Homo sapiens FAHD2B, Oxaloacetate tautomerase FAHD2B, mitochondrial

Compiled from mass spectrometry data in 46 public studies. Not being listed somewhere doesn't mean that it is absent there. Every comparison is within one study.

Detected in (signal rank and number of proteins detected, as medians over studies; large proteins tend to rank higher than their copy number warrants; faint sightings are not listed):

K029A cells — no. 200 of 6600 (1 study)
mobilized peripheral blood CD34+ cells — no. 1400 of 8300 (1 study)
BJ fibroblasts — no. 820 of 2500 (1 study)
sperm — no. 1400 of 5300 (2 studies, 570 to 2200)
leukemic stem/progenitor cells — no. 1900 of 7800 (1 study)
mesenchymal stem cells — no. 1700 of 6300 (1 study)
semen — no. 900 of 1800 (1 study)
BT12 cells — no. 1400 of 2400 (1 study)
MCF7-TR cells — no. 1600 of 3100 (1 study)
fibroblasts (Homo sapiens with Human betaherpesvirus 5) — no. 2500 of 6900 (1 study)
fibroblasts — no. 2600 of 6800 (1 study)
iPS cells — no. 1800 of 3300 (2 studies, 1700 to 1900)
T-ALL cells — no. 2800 of 7500 (1 study)
frontal cortex — no. 2400 of 5100 (2 studies, 2000 to 2700)
fibroblasts (Homo sapiens with human cytomegalovirus) — no. 2700 of 6600 (1 study)
HFFF-TERT fibroblasts (Homo sapiens with Human betaherpesvirus 5) — no. 2800 of 7000 (2 studies, 2600 to 3100)
testis — no. 2700 of 5700 (1 study)
aortic smooth muscle cells — no. 2600 of 5300 (1 study)
Tig120 fibroblasts — no. 2400 of 3500 (1 study)
peripheral blood leukemia cells — no. 3100 of 5500 (1 study)
iPSC-derived cardiomyocytes — no. 4100 of 8600 (2 studies, 1900 to 6300)
HFFF-TERT fibroblasts (Homo sapiens with human cytomegalovirus) — no. 3600 of 5800 (1 study)
HEK293T cells — no. 4000 of 6500 (2 studies, 1100 to 6900)
HMC3 cells — no. 4600 of 8200 (1 study)
SW480 cells — no. 5900 of 8500 (1 study)

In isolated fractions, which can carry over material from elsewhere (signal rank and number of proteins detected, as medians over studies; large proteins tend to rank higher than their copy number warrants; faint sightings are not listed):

K562 cells, mitochondria — no. 480 of 3100 (1 study)

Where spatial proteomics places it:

mitochondrion — NCI-H2009 cells, MRC-5 cells, fibroblasts
mitochondrial matrix — HCC827 cells, NCI-H322 cells

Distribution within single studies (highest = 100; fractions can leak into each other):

pleura cancer cell lines 100, biliary tract cancer cell lines 83, haematopoietic and lymphoid cancer cell lines 83, skin cancer cell lines 78, down to kidney cancer cell lines 39
MN-60 cells 100, KARPAS-45 cells 50, COG-LL-394h cells 47, DND-41 cells 45, down to NALL-1 cells 7
fractions of neural stem cells: cytosol 100, whole 83, nucleus 23

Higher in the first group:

EBV infection (7 days) vs uninfected [primary B cells isolated from human peripheral blood and cultured]: 1.7× (n=3)
EBV infection (14 days) vs uninfected [primary B cells isolated from human peripheral blood and cultured]: 1.9× (n=3)
EBV infection (28 days) vs uninfected [primary B cells isolated from human peripheral blood and cultured]: 1.8× (n=3)
120 days of differentiation vs undifferentiated stem cells [human neocortex-derived neuroepithelial stem cell cultures]: 2.8× (n=2)
embryoid body differentiation vs undifferentiated stem cells [embryoid bodies differentiated from human H9 embryonic stem cells vs human H9 embryonic stem cells]: 1.3× (n=3)
chronic heat stress 39 °C for 4 days vs 37 °C, Hsp90β knockout [human HEK293T cells]: 2× (n=3)
day 60 vs day 5 of maturation, wild type [human iPSC-derived cardiomyocytes]: 2.8× (n=3)
day 60 vs day 5 of maturation, cTnC D65A mutant [human iPSC-derived cardiomyocytes]: 2.6× (n=3)
E14 (1 µM, 18 h) vs DMSO [human MM.1S multiple myeloma cells]: 2× (n=4)
doxycycline-induced EWSR1-FLI1 knockdown vs untreated [human RH-1 Ewing sarcoma cells with doxycycline-inducible EWSR1-FLI1 shRNA]: 2× (n=3)
enlarged cells vs contact-inhibited cells, both in palbociclib for 6 days [human RPE1 cells arrested in G1 with palbociclib]: 1.3× (n=3)

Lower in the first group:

influenza A virus infection (18 h) vs mock [human A549 cells]: quantified only in mock (n=3)
EBV infection (2 days) vs uninfected [primary B cells isolated from human peripheral blood and cultured]: 1.4× (n=3)
14 days on 2D polystyrene vs day 0 [CD34-positive hematopoietic stem cells from mobilized peripheral blood of healthy donors, expanded in vitro]: 2.8× (n=4)
chronic BRAF-inhibitor resistant vs parental, both DMSO-treated [human K029A melanoma cells]: 7.6× (n=3)
EL133 vs DMSO [human U2OS cells]: 1.8× (n=4)
reconditioning with whole blood vs decellularized [tissue-engineered human veins]: 1.4× (n=15)

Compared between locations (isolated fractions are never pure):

nucleus vs whole cell input [human neural stem cells]: 3.7× lower (n=4)
nucleus vs cytosol [human neural stem cells]: 4.3× lower (n=4)
subacromial bursa vs supraspinatus tendon [Homo sapiens]: 1.6× higher (n=7)